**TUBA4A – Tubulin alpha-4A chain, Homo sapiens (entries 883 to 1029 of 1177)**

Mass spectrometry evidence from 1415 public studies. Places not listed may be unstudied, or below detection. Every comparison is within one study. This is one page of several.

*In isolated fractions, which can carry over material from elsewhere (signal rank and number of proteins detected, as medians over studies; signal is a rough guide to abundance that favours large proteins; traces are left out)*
- L363 cells, cell surface	#450 of 3000 (1 study)
- AC16 cells, extracellular vesicles	#380 of 2000 (1 study)
- urine, extracellular vesicles	#350 of 1700 (3 studies, 96 to 600)
- cerebral cortex, synaptoneurosomes	#630 of 5400 (1 study)
- myoblasts, membranes	#490 of 3000 (1 study)
- KOPN-8 cells, cell surface	#420 of 2100 (1 study)
- pancreatic cancer stem cells, culture medium	#340 of 1400 (1 study)
- cerebral cortex, sarkosyl-insoluble fraction	#400 of 1800 (1 study)
- BEAS-2B cells, cytoplasm	#580 of 3800 (1 study)
- RPE1 cells, chromatin	#640 of 4600 (1 study)
- angular gyrus, sarkosyl-insoluble fraction	#830 of 7500 (1 study)
- SHEP21N cells, membranes	#550 of 3200 (1 study)
- KU812 cells, RNA-binding proteome	#360 of 1400 (1 study)
- U2OS cells, microtubule-enriched residue	#530 of 2800 (1 study)
- mesenchymal stromal cells, extracellular vesicles	#460 of 2200 (1 study)
- MCF10A cells, extracellular vesicles	#450 of 2100 (1 study)
- iPSC-derived astrocytes, extracellular vesicles	#620 of 3600 (1 study)
- hippocampus, lysis buffer extract	#680 of 4300 (1 study)
- hippocampus, RIPA buffer extract	#670 of 4200 (1 study)
- EBV B lymphoblastoid cells, cell surface	#550 of 2700 (1 study)
- primary NK cells, extracellular vesicles	#440 of 1700 (1 study)
- HAP1 cells, nucleus	#530 of 2400 (1 study)
- myeloma plasma cells, cell surface	#490 of 2000 (1 study)
- glioblastoma cells, mitochondria-associated membranes	#950 of 7500 (1 study)
- SU-DHL-5 cells, chromatin	#640 of 3400 (1 study)
- HEK293 cells, Sarkosyl-soluble fraction	#650 of 3300 (1 study)
- brain microvessels, microvessels	#460 of 1600 (1 study)
- HCT116 cells, nucleus	#550 of 2300 (1 study)
- liver, RIPA-soluble fraction	#550 of 2200 (1 study)
- kidney tubulointerstitium, cellular fraction	#520 of 2000 (1 study)
- THP-1 cells, culture medium	#520 of 2000 (1 study)
- KE-37 cells, centrosomes	#650 of 3000 (1 study)
- HF-TERT fibroblasts, cell surface (Homo sapiens with human cytomegalovirus)	#500 of 1700 (1 study)
- HCT116 cells, cytoplasm	#660 of 3000 (2 studies, 350 to 960)
- glomerulus, cellular fraction	#580 of 2300 (1 study)
- MOLM-14 cells, extracellular vesicles	#660 of 2800 (1 study)
- NCI-H358 tumoroids, extracellular matrix extract	#630 of 2500 (1 study)
- RPMI 8226 cells, cell surface	#680 of 2900 (2 studies, 670 to 690)
- TOM-1 cells, cell surface	#610 of 2300 (1 study)
- MOLM-13 cells, mitochondria	#620 of 2100 (1 study)
- U937 cells, culture medium	#620 of 2100 (1 study)
- MDA-MB-231 cells, cytosol	#910 of 4200 (1 study)
- pancreatic cancer cell lines, culture medium	#1100 of 4100 (1 study)
- MDA-MB-231 cells, nucleus	#1200 of 4600 (1 study)
- neuroblastoma xenograft, plasma membrane	#1300 of 4500 (1 study)

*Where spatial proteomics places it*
- cytosol	U2OS cells, HEK293 cells, HaCaT cells, iPSC-CMs, CFBE41o- cells, A549 cells

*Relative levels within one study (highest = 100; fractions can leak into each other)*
- kidney cancer cell lines 100, haematopoietic and lymphoid cancer cell lines 62, large intestine cancer cell lines 56, biliary tract cancer cell lines 55, down to skin cancer cell lines 9
- HCC70 cells 100, HCC1954 cells 83, SK-BR-3 cells 67, HCC1937 cells 66, down to MCF7 cells 28
- BT-20 cells 100, HCC38 cells 85, SUM149PT cells 66, HCC1143 cells 58, down to MCF7 cells 18
- SUM185PE cells 100, MDA-MB-231 cells 93, MDA-MB-453 cells 78, HCC1937 cells 77, down to MDA-MB-468 cells 55
- hepatocytes 100, Kupffer cells 85, hepatic stellate cells 28, liver sinusoidal endothelial cells 13
- induced pluripotent stem cells 100, foreskin fibroblasts 48, embryoid bodies 33
- HT-29 cells 100, induced pluripotent stem cells 30, RKO cells 24
- foreskin fibroblasts 100, embryonic stem cells 93, embryoid bodies 45
- foreskin fibroblasts 100, embryonic stem cells 77, embryoid bodies 48
- A-498 cells 100, ACHN cells 54, Caki-2 cells 40, Caki-1 cells 38
- KOPN-8 cells cell surface 100, TOM-1 cells cell surface 75, EBV B lymphoblastoid cells cell surface 65, SUP-B15 cells cell surface 38, down to RS4;11 cells cell surface 6
- BT-20 cells 100, MDA-MB-415 cells 20, HCC1937 cells 15, MCF7 cells 4, down to T47D cells 4
- HEL92.1.7 cells 100, SKM-1 cells 82, SD-1 cells 74, NB4 cells 67, down to Kasumi-1 cells 4
- G-361 cells 100, RPMI-7951 cells 52, SK-MEL-1 cells 11, SH-4 cells 4
- SUP-B15 cells 100, TALL-104 cells 97, COG-LL-356h cells 94, MHH-CALL-4 cells 80, down to MOLT-13 cells 21
- COR-L24 cells 100, TT cells 71, SU.86.86 cells 22, KYSE-270 cells 10
- NUGC cells 100, MKN cells 35, HFE cells 24
- CAL-33 cells 100, Jurkat cells 3, HEK293T cells 2, SK-N-AS cells 2
- vertebra 100, skull 72, pelvis 37
- SNU-387 cells 100, HuH-1 cells 49, PLC/PRF/5 cells 28, PH5CH hepatocytes 9, down to HLF cells 1
- MM.1S cells extracellular vesicles 100, U266 cells extracellular vesicles 31, H929 cells extracellular vesicles 10
- pancreatic cancer cell lines culture medium 100, colorectal cancer cell lines culture medium 75, lung cancer cell lines culture medium 68, cancer-associated fibroblasts culture medium 50
- SW1990 cells 100, AsPC-1 cells 72, HPAC cells 34, Panc 10.05 cells 9, down to PANC-1 cells 6
- SNU-387 cells 100, HuH-1 cells 49, PLC/PRF/5 cells 28, PH5CM-LTb1 cells 13, down to HLF cells 1
- NCI-H1975 cells culture medium 100, NCI-H1437 cells culture medium 98, NCI-H23 cells culture medium 29
- reticulocytes 100, bone marrow reticulocytes 46, red blood cells 33
- gastric tumor tissue 100, gastric tumor tissue immune cells 72, gastric tumor stroma 32
- fractions of neural stem cells: nucleus 100, whole 47, cytosol 35
- NOMO-1 cells 100, MOLM-16 cells 27, K562 cells 10
- fractions of MDA-MB-231 cells: small extracellular vesicles 100, motile vesicles 55, blebbisomes 41, large extracellular vesicles 34

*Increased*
- primary human alveolar type 2 epithelial cells cultured in decellularized human lung slices (newly synthesized proteins) | TGF-β1 (2 ng/ml, days 7-13) vs untreated, both at day 13 | 1.8× (n=4)
- extracellular vesicles isolated from human amniotic fluid | term vs second trimester gestation | 2.6× (n=6)
- human ASC/TERT1 adipose-derived mesenchymal stem cells carrying an empty vector | osteogenic induction for 14 days vs growth medium (day 0), mock control cells | 1.6× (n=3)
- human ASC/TERT1 adipose-derived mesenchymal stem cells carrying a control shRNA vector | osteogenic induction for 14 days vs growth medium (day 0), control shRNA cells | 1.5× (n=3)
- blood plasma fractions of elderly patients after depletion of abundant proteins | activated platelet-rich plasma vs platelet-poor plasma | 39× (n=32)
- human BT474 breast cancer cells | 20 µM E2 vs untreated | 1.9× (n=4)
- human BT-549 breast cancer cells vs human MCF-10A breast epithelial cells | BT-549 triple-negative breast cancer cells vs non-tumorigenic MCF-10A cells | 1.6× (n=9)
- human Calu-3 cells | SARS-CoV-2 infection (24 h) vs mock | 2.6× (n=3)
- human CRL-1620 brain cancer cells | Plasmax vs DMEM culture medium | 3.7× (n=3)
- human CRL-1620 brain cancer cells | Plasmax vs EMEM culture medium | 3.2× (n=3)
- normal human dermal fibroblasts cultured in vitro | conversion into adipocyte-like cells vs non-converted fibroblasts | 2.1× (n=6)
- human neural stem cells differentiated in culture for 14 days vs human neural stem cells in culture | 14 days of differentiation (PBS) vs undifferentiated | 1.8× (n=3)
- human neocortex-derived neuroepithelial stem cell cultures | 120 days of differentiation vs undifferentiated stem cells | 42× (n=2)
- FACS-sorted erythroid cells from in vitro differentiation of human CD34+ hematopoietic stem and progenitor cells | polychromatophilic stage vs late basophilic stage | 1.9× (n=4)
- human EW-7 Ewing sarcoma cells with doxycycline-inducible EWSR1-FLI1 shRNA | doxycycline-induced EWSR1-FLI1 knockdown vs untreated | 1.7× (n=3)
- human HaCaT keratinocyte cell line | UVA irradiation (24 h) vs unirradiated | 1.7× (n=5)
- human HCCLM3 hepatocellular carcinoma cells | TGFB1 (10 ng/mL, 48 h) vs untreated | 2.2× (n=3)
- human HCT116 colorectal cancer cells | BRG1 knockout after 8 months vs early time point | 1.5× (n=2)
- human HEK293 cells | COX6B1 knockout vs wild type | 2.9× (n=3)
- human HEK293 cells | ATP5F1B knockout vs wild type | 4× (n=3)
- human HEK293 cells | SDHA knockout vs control | 2.8× (n=3)
- human HEK293 wild-type cells | hypoxia (1% O2, 1 week) vs normoxia (21% O2) | 4.4× (n=3)
- human HEK293T cells | chronic heat stress 39 °C for 1 day vs 37 °C, Hsp90α knockout | 1.9× (n=3)
- human HEK293T cells | MG132 vs DMSO in cysteine-free medium | 2× (n=4)
- human HEK293T cells | MLN4924 vs DMSO in cysteine-free medium | 1.6× (n=4)
- human hTERT RPE-1 retinal pigment epithelial cells | ionizing radiation-induced senescence vs proliferating cells | 2.2× (n=4)
- proliferative early-passage human IMR90 lung fibroblasts | Inflachromene (5 days) vs untreated | 2.4× (n=3)
- proliferative early-passage human IMR90 lung fibroblasts | DMAG-17 (3 days) vs untreated | 1.6× (n=3)
- human hiPSC-derived Ngn2-induced neurons vs human hiPSCs | Ngn2-induced neurons (18 days) vs hiPSCs | 3× (n=2)
- human iPSC-derived NGN2-induced glutamatergic neurons | differentiation time point 10 vs time point 1 | 3.2× (n=2)
- H9 human embryonic stem cells differentiating into induced neurons by NGN2 induction | day 1 vs day 0 of neuronal differentiation | 3× (n=2)
- H9 human embryonic stem cells differentiating into induced neurons by NGN2 induction | day 2 vs day 0 of neuronal differentiation | 5.2× (n=2)
- H9 human embryonic stem cells differentiating into induced neurons by NGN2 induction | day 4 vs day 0 of neuronal differentiation | 3.4× (n=2)
- H9 human embryonic stem cells differentiating into induced neurons by NGN2 induction | day 6 vs day 0 of neuronal differentiation | 1.7× (n=2); this study has 2 more such comparisons
- human iPSC-derived NGN2-induced glial-free excitatory neurons (igNeurons) differentiated from iPSCs | 9 days of differentiation vs undifferentiated iPSCs | 5.1× (n=3)
- human iPSC-derived NGN2-induced glial-free excitatory neurons (igNeurons) differentiated from iPSCs | day 40 neurons vs undifferentiated iPSCs | 6.1× (n=3)
- human iPSC-derived cells carrying doxycycline-inducible NGN2, cultured feeder-free | day 7 of neuronal induction vs undifferentiated iPSCs | 4.9× (n=3)
- human iPSC-derived cells carrying doxycycline-inducible NGN2, cultured feeder-free | day 14 of neuronal induction vs undifferentiated iPSCs | 4× (n=3)
- small extracellular vesicles from the supernatant of human iPSC-derived astrocytes | JC polyomavirus infection (day 14) vs mock infection | 2.1× (n=4)
- small extracellular vesicles from the supernatant of human iPSC-derived astrocytes | JC polyomavirus infection (day 21) vs mock infection | 2.6× (n=4)
- small extracellular vesicles from the supernatant of human iPSC-derived astrocytes | JC polyomavirus infection (day 28) vs mock infection | 2.6× (n=4)
- human iPSC-derived cardiomyocytes | day 60 vs day 5 of maturation, wild type | 4× (n=3)
- human KOLF2.1J iPSCs differentiated into neurons in culture | day 7 of neuronal differentiation vs undifferentiated iPSCs | 1.6× (n=5)
- human KOLF2.1J iPSCs differentiated into neurons in culture | day 10 of neuronal differentiation vs undifferentiated iPSCs | 3.1× (n=5)
- human KOLF2.1J iPSCs differentiated into neurons in culture | day 14 of neuronal differentiation vs undifferentiated iPSCs | 3.2× (n=5)
- human KOLF2.1J iPSCs differentiated into neurons in culture | day 21 of neuronal differentiation vs undifferentiated iPSCs | 4× (n=5)
- human KOLF2.1J iPSCs differentiated into neurons in culture | day 28 of neuronal differentiation vs undifferentiated iPSCs | 2.8× (n=5)
- human NGN3-inducible iPSC-derived neurons (NGN3m line) differentiated in culture | day 1 vs day 0 of doxycycline-induced NGN3 differentiation | 2.1× (n=3)
- human NGN3-inducible iPSC-derived neurons (NGN3m line) differentiated in culture | day 3 vs day 0 of doxycycline-induced NGN3 differentiation | 2.7× (n=3)
- human NGN3-inducible iPSC-derived neurons (NGN3m line) differentiated in culture | day 5 vs day 0 of doxycycline-induced NGN3 differentiation | 2.6× (n=3)
- kidney organoids differentiated from human induced pluripotent stem cells | day 34 vs day 22 of differentiation | 4.6× (n=3)
- left ventricular myocardium of human hearts | HFrEF without right ventricular dysfunction vs non-failing donor hearts | 2× (n=10)
- left ventricular myocardium of human hearts | HFrEF with right ventricular dysfunction vs non-failing donor hearts | 2.2× (n=10)
- human LUHMES cells differentiated towards neurons in culture | day 15 of differentiation vs day 0, wild type | 2.1× (n=3)
- human MCF10A cells | TGF-β1 (10 days) vs untreated | 1.5× (n=2)
- human MCF-7 breast cancer cells | FGF2 (24 h) vs control | quantified only in FGF2 24 h (n=3)
- human MCF-7 breast cancer cells | FGF4 (24 h) vs control | quantified only in FGF4 24 h (n=3)
- human MCF7 breast cancer cells | long-term estrogen-deprived (LTED) vs parental, both serum-starved and unstimulated | 3× (n=3)
- human MCF7 breast cancer cells | long-term estrogen-deprived (LTED) cells in their own estrogen-free medium vs parental cells in normal medium | 3.1× (n=3)
- human MCF7 breast cancer cells | long-term estrogen deprivation vs parental regular medium | 2.2× (n=3)
- human MDA-MB-231 breast cancer cells | Melbourne Medium vs conventional DMEM, both in 2D culture | 1.8× (n=4)
- human MDA-MB-231 breast cancer cells vs human MCF-10A breast epithelial cells | MDA-MB-231 triple-negative breast cancer cells vs non-tumorigenic MCF-10A cells | 1.5× (n=9)
- human MDA-MB-231 triple-negative breast cancer cells | radioresistant vs parental (radiosensitive) | 1.6× (n=3)
- monocyte-derived myeloid cells from healthy human blood donors | CAF-induced MDSC vs immature dendritic cells | 2.6× (n=3)
- human NB1 neuroblastoma cells | ALKAL2 with lorlatinib vs ALKAL2 alone, 24 h | 1.3× (n=2)
- human NCI-H1975 lung carcinoma cells | TGF-beta (24 h) vs unstimulated | 2.5× (n=3)
- human high-grade serous ovarian cancer cells | BCL2 inhibitor (72 h) vs DMSO | 1.7× (n=3)
- human PANC-1 pancreatic cancer cells | RMC-7977 (168 h) vs DMSO | 4.3× (n=3)
- pancreatic cells differentiated in vitro from human embryonic stem cell line HUES8 | day 59 duct-like organoids vs day 13 pancreatic progenitors | 11× (n=3)
- patient-derived glioblastoma cell lines grown as neurospheres | CHI3L1 overexpression vs empty vector | 4.3× (n=5)
- human PaTu-8988T pancreatic cancer cells | 5 uM brequinar (24 h) vs DMSO | 2.5× (n=3)